**Homo sapiens GLRX (Glutaredoxin-1) (entries 1 to 281 of 844)**

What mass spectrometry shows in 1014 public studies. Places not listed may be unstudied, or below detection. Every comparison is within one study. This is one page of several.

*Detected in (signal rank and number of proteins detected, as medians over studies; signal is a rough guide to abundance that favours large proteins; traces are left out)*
- 2-cell embryo; no. 20 of 6100 (1 study)
- germinal vesicle oocytes; no. 22 of 6000 (1 study)
- blastocyst; no. 45 of 5800 (1 study)
- jejunal enterocytes; no. 150 of 6200 (1 study)
- IMR-90 cells; no. 170 of 7500 (1 study)
- kidney tubules; no. 150 of 5000 (1 study)
- jejunal mucosa; no. 180 of 6400 (1 study)
- menstrual blood-derived mesenchymal stem cells; no. 87 of 1300 (1 study)
- endometrial stromal cells; no. 94 of 1300 (1 study)
- KKU-100 cells; no. 32 of 130 (1 study)
- vertebra; no. 280 of 5700 (1 study)
- aortic smooth muscle cells; no. 280 of 5300 (1 study)
- pancreatic stellate cells; no. 140 of 1000 (1 study)
- HepaRG cells; no. 210 of 2200 (3 studies, 97 to 320)
- white blood cells; no. 210 of 2100 (2 studies, 130 to 290)
- cholangiocytes; no. 420 of 7500 (1 study)
- circulating osteoprogenitor cells; no. 260 of 2900 (1 study)
- BJ-5ta cells; no. 410 of 6400 (1 study)
- motor cortex; no. 290 of 3000 (1 study)
- sweat; no. 170 of 920 (2 studies, 160 to 170)
- monocyte-derived macrophages; no. 390 of 4600 (6 studies, 200 to 720)
- alveoli; no. 220 of 1400 (1 study)
- lentoid bodies; no. 550 of 8700 (1 study)
- neurons; no. 460 of 5800 (1 study)
- skin organoid epidermis; no. 520 of 7100 (1 study)
- intestine; no. 290 of 2200 (1 study)
- ocular surface; no. 260 of 1600 (1 study)
- epidermis of skin equivalent; no. 390 of 3700 (1 study)
- naive T cells; no. 490 of 5400 (1 study)
- interventricular septum; no. 500 of 5400 (1 study)
- leukemic stem/progenitor cells; no. 620 of 7800 (1 study)
- iPSC-derived macrophages; no. 520 of 5300 (3 studies, 260 to 3200)
- adrenal medulla; no. 360 of 2400 (1 study)
- small airway; no. 380 of 2600 (1 study)
- red blood cells; no. 200 of 760 (5 studies, 96 to 280)
- gingival crevicular fluid; no. 220 of 880 (1 study)
- gingival fibroblasts (Homo sapiens with Human alphaherpesvirus 1); no. 540 of 5200 (1 study)
- synovial fibroblasts; no. 480 of 4100 (2 studies, 400 to 570)
- double-positive cells; no. 580 of 5800 (1 study)
- memory T cells; no. 580 of 5500 (1 study)
- bone marrow mesenchymal progenitor cells; no. 460 of 3500 (1 study)
- T cells; no. 430 of 3000 (3 studies, 430 to 790)
- iPSC-derived dopaminergic neurons; no. 750 of 8800 (1 study)
- H1944 cells; no. 420 of 2700 (1 study)
- BJ fibroblasts; no. 410 of 2500 (1 study)
- mobilized peripheral blood CD34+ cells; no. 750 of 8300 (1 study)
- subcutaneous adipose tissue; no. 460 of 3100 (4 studies, 320 to 830)
- neutrophils; no. 460 of 2900 (5 studies, 120 to 1100)
- aortic valve; no. 530 of 3800 (1 study)
- HMEC-1 cells; no. 490 of 3300 (1 study)
- intestinal organoid monolayers (Homo sapiens with microbial community); no. 680 of 6300 (1 study)
- VL-17A cells; no. 670 of 6100 (1 study)
- left ventricle myocardium; no. 440 of 2700 (3 studies, 180 to 920)
- jejunal enteroids; no. 700 of 6700 (1 study)
- aortic endothelial cells; no. 800 of 8600 (1 study)
- left atrium; no. 630 of 5300 (1 study)
- liver perfusate; no. 110 of 170 (1 study)
- brown adipocytes; no. 500 of 3100 (1 study)
- liver endothelial cells; no. 830 of 8400 (1 study)
- Jurkat cells; no. 700 of 5900 (18 studies, middle half 590 to 1400)
- left ventricle; no. 640 of 5000 (5 studies, 320 to 1200)
- melanoma tumor; no. 480 of 2700 (1 study)
- kidney cortex; no. 640 of 4600 (2 studies, 450 to 820)
- skin epidermis; no. 150 of 240 (1 study)
- macrophages; no. 590 of 3900 (1 study)
- lung adenocarcinoma cells; no. 810 of 7100 (2 studies, 470 to 1100)
- organotypic epidermis; no. 790 of 6700 (1 study)
- endothelial colony forming cells; no. 880 of 8300 (1 study)
- leukocytes; no. 290 of 880 (1 study)
- tear fluid and conjunctival cells; no. 320 of 1100 (1 study)
- lung endothelial cells; no. 900 of 8500 (1 study)
- blood; no. 440 of 2000 (2 studies, 340 to 530)
- small intestine epithelium; no. 290 of 890 (1 study)
- microglia; no. 850 of 7200 (1 study)
- RKO cells; no. 770 of 5900 (7 studies, 450 to 3500)
- low-density neutrophils; no. 580 of 3200 (1 study)
- C3A cells; no. 600 of 3400 (1 study)
- myocardium; no. 550 of 2800 (1 study)
- thrombus; no. 500 of 2300 (1 study)
- cardiac endothelial cells; no. 960 of 8400 (1 study)
- MM.1S cells; no. 790 of 5600 (8 studies, middle half 670 to 2000)
- sonicate fluid; no. 330 of 1000 (1 study)
- bronchial epithelial cells (Homo sapiens with Severe acute respiratory syndrome coronavirus 2); no. 770 of 5400 (1 study)
- CD34+ hematopoietic stem/progenitor cells; no. 890 of 7000 (1 study)
- kidney endothelial cells; no. 1000 of 8500 (1 study)
- reticulocytes; no. 370 of 1200 (1 study)
- HFF-1 cells (Homo sapiens with Monkeypox virus); no. 600 of 3000 (1 study)
- bone marrow mesenchymal stromal cells; no. 850 of 5800 (1 study)
- heart; no. 620 of 3100 (4 studies, 320 to 980)
- monocyte-derived mature dendritic cells (Homo sapiens with Human alphaherpesvirus 1); no. 700 of 3900 (1 study)
- gastric tumor stroma; no. 440 of 1500 (1 study)
- skin-derived mast cells; no. 720 of 4100 (1 study)
- sputum; no. 350 of 960 (3 studies, 310 to 770)
- blood outgrowth endothelial cells; no. 1000 of 8300 (1 study)
- KGN cells; no. 730 of 4100 (3 studies, 570 to 1000)
- type 1 skeletal muscle fibers; no. 500 of 1900 (1 study)
- articular chondrocytes; no. 980 of 7200 (1 study)
- epithelium overlying fibroblastic foci; no. 580 of 2500 (1 study)
- AMO-1 cells; no. 730 of 3900 (2 studies, 700 to 760)
- alveolar type 2 epithelial cells; no. 590 of 2600 (1 study)
- mature monocyte-derived dendritic cells (Homo sapiens with human herpesvirus 1); no. 720 of 3800 (1 study)
- kidney; no. 560 of 2300 (8 studies, middle half 460 to 840)
- type 2 skeletal muscle fibers; no. 510 of 1900 (1 study)
- gastric tumor tissue; no. 460 of 1500 (1 study)
- MDA-MB-415 cells; no. 750 of 4000 (1 study)
- skeletal muscle myotubes; no. 700 of 3400 (2 studies, 290 to 1100)
- right atrial appendage; no. 760 of 3900 (1 study)
- bronchoalveolar lavage fluid; no. 540 of 2000 (3 studies, 200 to 900)
- nasal secretions; no. 450 of 1400 (1 study)
- soleus muscle; no. 920 of 5800 (1 study)
- brain endothelial cells; no. 1100 of 8500 (1 study)
- RPTEC/TERT1 cells; no. 720 of 3300 (2 studies, 500 to 940)
- monocytes; no. 680 of 3000 (3 studies, 490 to 1500)
- dental pulp stem cells; no. 830 of 4400 (1 study)
- 3D intestinal model (Homo sapiens with Entamoeba histolytica); no. 440 of 1200 (1 study)
- LOUCY cells; no. 760 of 3600 (1 study)
- Hs68 cells; no. 430 of 1200 (1 study)
- kidney tubulointerstitium; no. 1000 of 6800 (1 study)
- skin mast cells; no. 690 of 2900 (1 study)
- mature monocyte-derived dendritic cells; no. 790 of 3800 (1 study)
- tumor interstitial fluid; no. 610 of 2200 (1 study)
- bronchial epithelial cells (Homo sapiens with Severe acute respiratory syndrome-related coronavirus); no. 950 of 5400 (1 study)
- mature monocyte-derived dendritic cells (Homo sapiens with human herpesvirus 2); no. 800 of 3800 (1 study)
- monocyte-derived mature dendritic cells; no. 800 of 3900 (1 study)
- urine; no. 500 of 1500 (7 studies, 380 to 670)
- heart left ventricle; no. 720 of 3100 (5 studies, 310 to 1300)
- regulatory T cells; no. 720 of 3100 (1 study)
- femoral artery; no. 790 of 3600 (1 study)
- monocyte-derived mature dendritic cells (Homo sapiens with Human alphaherpesvirus 2); no. 810 of 3900 (1 study)
- glomeruli; no. 520 of 1600 (3 studies, 190 to 1000)
- olfactory neuroepithelial cells; no. 710 of 2900 (1 study)
- CD4+CCR6+ T cells; no. 940 of 5000 (1 study)
- liver metastasis; no. 1100 of 7000 (1 study)
- mesenchymal stem cells; no. 1100 of 6800 (3 studies, 880 to 2700)
- medulla oblongata; no. 730 of 2900 (1 study)
- duodenum; no. 500 of 1300 (2 studies, 320 to 670)
- blood neutrophils; no. 840 of 3800 (9 studies, middle half 760 to 1000)
- bone marrow plasma cells; no. 960 of 4900 (2 studies, 170 to 1800)
- pelvis; no. 1000 of 5400 (1 study)
- visceral adipose tissue; no. 600 of 1900 (2 studies, 430 to 780)
- skeletal muscle; no. 660 of 2300 (14 studies, middle half 500 to 890)
- CFPAC-1 cells; no. 640 of 2200 (2 studies, 550 to 740)
- PEER cells; no. 810 of 3400 (1 study)
- SKM-1 cells; no. 1100 of 6000 (1 study)
- pancreatic cancer cell lines; no. 830 of 3500 (1 study)
- JeKo-1 cells; no. 1000 of 5500 (1 study)
- stratum corneum; no. 600 of 1800 (2 studies, 50 to 1200)
- head and neck squamous cell carcinoma tumor; no. 1400 of 9200 (1 study)
- adipose tissue mast cells; no. 770 of 3000 (1 study)
- adrenal gland; no. 1100 of 6300 (3 studies, 480 to 2100)
- induced regulatory T cells; no. 850 of 3500 (1 study)
- 3D intestinal model; no. 470 of 1100 (1 study)
- P12-ICHIKAWA cells; no. 830 of 3300 (1 study)
- inner limiting membrane; no. 370 of 670 (1 study)
- peripheral blood leukocytes; no. 920 of 4100 (1 study)
- tonsil; no. 870 of 3600 (2 studies, 800 to 950)
- A549-ACE2 cells (Homo sapiens with Severe acute respiratory syndrome-related coronavirus); no. 1100 of 5700 (1 study)
- intestinal epithelial cell monolayers; no. 1100 of 5500 (1 study)
- iPSC-derived midbrain dopaminergic neurons; no. 1200 of 6800 (2 studies, 720 to 1700)
- low-grade serous ovarian carcinoma cell lines; no. 1100 of 5500 (1 study)
- uterine fluid; no. 730 of 2400 (1 study)
- conventional CD4+ T cells; no. 820 of 3000 (1 study)
- A375R cells; no. 1100 of 5600 (1 study)
- AML cells; no. 1100 of 5700 (3 studies, 780 to 3400)
- U-87 MG cells; no. 1300 of 7400 (3 studies, 380 to 3900)
- thymus; no. 840 of 3100 (1 study)
- temporal lobe; no. 930 of 3800 (1 study)
- dental plaque (microbial community with Homo sapiens); no. 750 of 2500 (1 study)
- CD8+ CAR-T cells; no. 1200 of 6400 (1 study)
- terminal ileum; no. 590 of 1500 (1 study)
- HepG2 cells; no. 1200 of 6400 (18 studies, middle half 690 to 2200)
- activated CD4+ T cells; no. 900 of 3400 (1 study)
- A549 cells (Homo sapiens with Severe acute respiratory syndrome coronavirus 2); no. 1000 of 4500 (3 studies, 470 to 1500)
- saliva; no. 450 of 860 (4 studies, 430 to 610)
- anus; no. 780 of 2600 (1 study)
- tubulointerstitium; no. 560 of 1300 (1 study)
- PC-3 cells; no. 1300 of 6900 (7 studies, 1200 to 1700)
- PANC-1 and stellate cell co-culture; no. 730 of 2200 (1 study)
- monocyte-derived dendritic cells; no. 720 of 2100 (1 study)
- semen; no. 660 of 1800 (1 study)
- seminal vesicle; no. 670 of 1800 (1 study)
- QBI-293 cells; no. 1300 of 7000 (1 study)
- bone marrow leukemic blasts; no. 740 of 2200 (1 study)
- bile duct; no. 1100 of 4600 (1 study)
- air-liquid interface bronchial epithelial cultures (Homo sapiens with Rhinovirus C); no. 700 of 1900 (1 study)
- RD cells; no. 1400 of 7700 (2 studies, 780 to 2000)
- bone marrow; no. 1000 of 3800 (2 studies, 740 to 1300)
- rectal cancer; no. 1000 of 4000 (1 study)
- HFF-1 cells; no. 1100 of 4700 (4 studies, 550 to 2100)
- CD3+ T cells; no. 900 of 3100 (1 study)
- umbilical cord blood; no. 760 of 2200 (1 study)
- substantia nigra; no. 1100 of 4800 (3 studies, 990 to 3200)
- SGBS preadipocytes; no. 830 of 2600 (1 study)
- drain fluid; no. 630 of 1500 (1 study)
- arterial media; no. 430 of 670 (1 study)
- carotid atherosclerotic plaque; no. 1100 of 4400 (1 study)
- KARPAS-45 cells; no. 960 of 3400 (1 study)
- amniotic fluid cells; no. 780 of 2200 (2 studies, 430 to 1100)
- ALL-SIL cells; no. 960 of 3300 (1 study)
- colon submucosa/wall; no. 910 of 3000 (1 study)
- right ventricle myocardium; no. 860 of 2600 (1 study)
- hepatocytes; no. 1000 of 3500 (7 studies, 470 to 1300)
- lung; no. 990 of 3400 (9 studies, middle half 710 to 1100)
- colorectal tumor; no. 1100 of 4000 (5 studies, 540 to 2700)
- colorectal adenoma; no. 1200 of 5200 (2 studies, 370 to 2100)
- CD4+ CAR-T cells; no. 1200 of 5100 (1 study)
- myoblasts; no. 990 of 3400 (1 study)
- breast; no. 1300 of 5900 (3 studies, 1000 to 3400)
- liver; no. 1200 of 4700 (20 studies, middle half 970 to 1400)
- cerebellum; no. 1100 of 3700 (5 studies, 780 to 2500)
- dermal interstitial fluid; no. 620 of 1300 (1 study)
- MOLT-16 cells; no. 1000 of 3400 (1 study)
- prostate; no. 890 of 2500 (3 studies, 770 to 2300)
- RS4;11 cells; no. 1400 of 5800 (1 study)
- lymph node; no. 800 of 2000 (1 study)
- LPS141 cells; no. 1500 of 6600 (1 study)
- myoblasts (Homo sapiens with Zika virus); no. 1000 of 3300 (1 study)
- chorionic villus; no. 460 of 680 (1 study)
- placenta; no. 720 of 1600 (3 studies, 110 to 760)
- CCRF-CEM cells; no. 1100 of 3600 (1 study)
- H460 cells; no. 980 of 3000 (1 study)
- hepatocyte spheroids; no. 1000 of 3200 (3 studies, 940 to 1000)
- coronary artery; no. 540 of 880 (1 study)
- carotid artery; no. 840 of 2200 (1 study)
- LP-1 cells; no. 1700 of 8100 (1 study)
- right atrium; no. 1300 of 5200 (2 studies, 850 to 1800)
- occipital cortex; no. 1100 of 3800 (1 study)
- cerebrospinal fluid; no. 600 of 1100 (3 studies, 430 to 620)
- hepatocyte-like cells; no. 1100 of 3300 (1 study)
- U2OS cells; no. 1500 of 6600 (13 studies, middle half 1300 to 2400)
- high-grade glioma; no. 1300 of 4600 (1 study)
- skeletal muscle fibers; no. 900 of 2300 (6 studies, 290 to 1300)
- SK-BR-3 cells; no. 1300 of 4500 (2 studies, 1200 to 1400)
- oocytes; no. 820 of 1900 (1 study)
- HFFF-TERT fibroblasts (Homo sapiens with human cytomegalovirus); no. 1400 of 5800 (1 study)
- thyroid; no. 840 of 1900 (1 study)
- NBL-S cells; no. 1200 of 3900 (1 study)
- testicular peritubular cells; no. 980 of 2600 (2 studies, 540 to 1400)
- CD8+ T cells; no. 990 of 2600 (1 study)
- CD4+ T cells; no. 1700 of 7700 (3 studies, 960 to 5000)
- Ramos cells; no. 1300 of 4500 (5 studies, 570 to 2100)
- kidney organoids; no. 1100 of 3500 (1 study)
- glioblastoma; no. 1600 of 6400 (5 studies, 700 to 4500)
- gingiva; no. 740 of 1400 (1 study)
- skin fibroblasts; no. 1300 of 4100 (6 studies, 540 to 1800)
- ovarian carcinoma; no. 1300 of 4400 (1 study)
- cardiac fibroblasts; no. 1200 of 3900 (1 study)
- foreskin fibroblasts; no. 1100 of 3000 (3 studies, 790 to 1900)
- epiretinal membrane; no. 670 of 1200 (1 study)
- distal colon; no. 790 of 1600 (1 study)
- A549 cells; no. 1600 of 6200 (27 studies, middle half 1000 to 2900)
- hTERT RPE-1 cells; no. 1700 of 7100 (3 studies, 950 to 3300)
- RPE1 cells; no. 1200 of 3800 (4 studies, 1200 to 3500)
- iPSC-derived cardiomyocytes; no. 1600 of 6200 (5 studies, 1600 to 5100)
- melanoma; no. 1700 of 7300 (3 studies, 1100 to 4200)
- HUVEC; no. 1700 of 7500 (4 studies, 1400 to 2600)
- colon mucosa; no. 1200 of 3700 (4 studies, 1100 to 1300)
- amygdala; no. 830 of 1700 (1 study)
- ileum; no. 1200 of 3500 (1 study)
- skull; no. 1300 of 4200 (2 studies, 400 to 2200)
- telencephalic organoids; no. 1600 of 5900 (1 study)
- breast tumor; no. 1200 of 3200 (7 studies, 580 to 2800)
- cancer-associated fibroblasts; no. 1700 of 6700 (2 studies, 1600 to 1800)
- saliva (microbial community with Homo sapiens); no. 760 of 1400 (1 study)
- hippocampus; no. 1300 of 4200 (3 studies, 1200 to 1400)
- SUP-T1 cells; no. 1100 of 3100 (1 study)
- CA1 region of hippocampus; no. 1500 of 5300 (1 study)
- A549 cells (Homo sapiens with Simian adenovirus Y25 with Severe acute respiratory syndrome coronavirus 2); no. 1700 of 6400 (1 study)
- granulosa cells; no. 1300 of 4000 (4 studies, 870 to 1500)
- B-ALL cells; no. 890 of 1800 (1 study)
- C1R cells; no. 990 of 2200 (1 study)
- MOLT-4 cells; no. 1600 of 5600 (2 studies, 1300 to 1800)
- SW480 cells; no. 1900 of 7900 (5 studies, 1200 to 3100)
- exocrine pancreas; no. 1600 of 5800 (2 studies, 880 to 2300)
- T2 cells; no. 1500 of 4700 (1 study)
- meibomian gland carcinoma cells; no. 1300 of 3800 (1 study)
- proximal colon; no. 840 of 1600 (1 study)
- dermal fibroblasts; no. 1600 of 5400 (8 studies, middle half 1000 to 2000)
- myospheres; no. 1100 of 2500 (1 study)
- amnion; no. 990 of 2100 (1 study)
- OCI cells; no. 1200 of 2900 (1 study)